**Cytochrome c domain-containing protein (PA0007), Pseudomonas aeruginosa**

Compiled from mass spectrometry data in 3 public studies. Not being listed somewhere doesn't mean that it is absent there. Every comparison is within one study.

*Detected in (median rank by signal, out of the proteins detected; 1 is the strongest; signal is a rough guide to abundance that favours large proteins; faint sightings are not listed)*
* cultured cells | #2000 of 3900 (3 studies, 1600 to 2600)

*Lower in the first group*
* Pseudomonas aeruginosa cultured in LB medium to early stationary phase | oxaborole-resistant mutant 5 vs wild type | 1.5-fold (n=4)
* Pseudomonas aeruginosa cultured in LB medium to early stationary phase | oxaborole-resistant mutant 10 vs wild type | 2.2-fold (n=4)